**Retinal proteome of dark-reared rd10 (Pde6b mutant) versus wild-type mice at about postnatal day 37**

The rd10 mouse carries a point mutation in Pde6b, which encodes the beta subunit of the rod cGMP phosphodiesterase. The defective enzyme lets cGMP build up, keeps cGMP-gated channels open and floods rods with calcium, so the rods die in a model of autosomal recessive retinitis pigmentosa. Light speeds this degeneration. Here rd10 and wild-type mice were both kept in darkness from birth to slow it, and whole retinas were compared at about five weeks of age.

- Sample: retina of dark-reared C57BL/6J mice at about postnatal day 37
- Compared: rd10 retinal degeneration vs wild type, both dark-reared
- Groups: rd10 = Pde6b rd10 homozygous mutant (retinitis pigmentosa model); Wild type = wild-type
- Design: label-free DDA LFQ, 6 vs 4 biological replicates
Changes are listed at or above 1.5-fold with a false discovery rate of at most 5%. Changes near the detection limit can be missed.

Of 1901 proteins tested, 40 were higher and 68 lower in “rd10” than in “Wild type”.

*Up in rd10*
Gfap: 5×, 6/6 agree; Mgll: 3×, 2/2 agree; Clu: 2.8×, 6/6 agree; Agrn: 2.7×, 6/6 agree; Flna: 2.7×, 6/6 agree; Aldh1l1: 2.4×, 6/6 agree; Bsn: 2.2×, 6/6 agree; Crym: 2.2×, 6/6 agree; Rbp1: 2×, 6/6 agree; Oplah: 1.8×, 6/6 agree; Rpl6: 1.8×, 6/6 agree; Vwa5a: 1.8×, 6/6 agree; Clic1: 1.7×, 6/6 agree; Tubb2b: 1.7×, 6/6 agree; Akap12: 1.7×, 6/6 agree; Apoe: 1.7×, 6/6 agree; Apip: 1.7×, 6/6 agree; Kif5c: 1.7×, 6/6 agree; Crip2: 1.7×, 6/6 agree; Padi2: 1.7×, 6/6 agree; Cfl2: 1.6×, 6/6 agree; Rps26: 1.6×, 4/4 agree; Dpysl4: 1.6×, 6/6 agree; Cmpk2: 1.6×, 6/6 agree; Ak1: 1.6×, 6/6 agree.
Rpl35a: 1.6×, 6/6 agree; Ogt: 1.6×, 6/6 agree; Rpl27a: 1.6×, 6/6 agree; Plcd1: 1.6×, 6/6 agree; Ncdn: 1.6×, 6/6 agree; Anxa6: 1.6×, 6/6 agree; Msn: 1.6×, 6/6 agree; Elavl4: 1.6×, 6/6 agree; Tom1l2: 1.5×, 6/6 agree; Ctsd: 1.5×, 6/6 agree; Lrp1: 1.5×, 6/6 agree; Calb2: 1.5×, 6/6 agree; Dlg2: 1.5×, 6/6 agree; Vps26a: 1.5×, 5/5 agree; Camk2a: 1.5×, 6/6 agree.

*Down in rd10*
Pde6b: 17×, 6/6 agree; Pde6a: 9.7×, 6/6 agree; Cngb1: 4.4×, 6/6 agree; Slc24a1: 3.8×, 4/4 agree; Abca4: 3.6×, 6/6 agree; Cnga1: 3.6×, 6/6 agree; Hmgn2: 3.1×, 2/2 agree; Gngt1: 3.1×, 6/6 agree; Rom1: 3×, 6/6 agree; Rgs9: 2.8×, 6/6 agree; Gnat1: 2.8×, 6/6 agree; Guca1a: 2.8×, 3/3 agree; Rho: 2.7×, 6/6 agree; Prph2: 2.7×, 6/6 agree; Reep6: 2.6×, 6/6 agree.
Rgs9bp: 2.6×, 6/6 agree; Gucy2e: 2.6×, 6/6 agree; Grk1: 2.3×, 6/6 agree; Gnb1: 2.3×, 6/6 agree; Crocc: 2.3×, 6/6 agree; Rcvrn: 2.3×, 6/6 agree; Faim: 2.3×, 2/2 agree; Bbs7: 2.2×, 6/6 agree; Bbs2: 2.2×, 4/4 agree; Nadk2: 2.1×, 6/6 agree; Pdc: 2×, 6/6 agree; Htra2: 2×, 2/2 agree; Smim40: 2×, 6/6 agree; Tulp1: 2×, 6/6 agree; Me2: 1.9×, 2/2 agree.
Kpna2: 1.9×, 5/5 agree; Agpat3: 1.8×, 6/6 agree; Hspa1a: 1.8×, 6/6 agree; Arl3: 1.8×, 6/6 agree; Dgke: 1.8×, 6/6 agree; Rbp3: 1.8×, 6/6 agree; Ybx3: 1.8×, 6/6 agree; Hmgb2: 1.7×, 6/6 agree; Sag: 1.7×, 6/6 agree; Prom1: 1.7×, 6/6 agree; Pex5l: 1.7×, 6/6 agree; Tma7: 1.7×, 6/6 agree; Lbhd1: 1.7×, 6/6 agree; Taldo1: 1.7×, 6/6 agree; Pde6d: 1.7×, 6/6 agree.
Cds1: 1.7×, 6/6 agree; Rdh12: 1.7×, 6/6 agree; Cpox: 1.7×, 5/5 agree; Gnb5: 1.7×, 6/6 agree; Cyb5r1: 1.6×, 6/6 agree; Atp5pf: 1.6×, 6/6 agree; Crx: 1.6×, 4/4 agree; Unc119: 1.6×, 6/6 agree; Slc17a7: 1.6×, 6/6 agree; Stx3: 1.6×, 6/6 agree; Cadm2: 1.6×, 6/6 agree; Slc25a5: 1.6×, 6/6 agree; Epb41l2: 1.6×, 6/6 agree; Pkm: 1.6×, 6/6 agree; Sfxn5: 1.6×, 6/6 agree.
Dnajc9: 1.6×, 5/5 agree; Arl6: 1.5×, 6/6 agree; Dpf3: 1.5×, 5/5 agree; Kcnv2: 1.5×, 2/2 agree; Rs1: 1.5×, 6/6 agree; Rhot2: 1.5×, 6/6 agree; Pcnp: 1.5×, 5/5 agree; Rhot1: 1.5×, 6/6 agree.

The decreases are dominated by rod-specific phototransduction and outer-segment proteins, including Pde6a and Pde6b, the rod cGMP-gated channel subunits Cnga1 and Cngb1, rhodopsin, Gnat1, Prph2 and Rom1, as expected from rod loss. The increases include Gfap, clusterin and apolipoprotein E, which are signs of reactive Müller glia. Because this is bulk retina, losing rods raises the relative share of inner-retinal and glial proteins, so some increases may reflect changed tissue composition rather than higher expression per cell.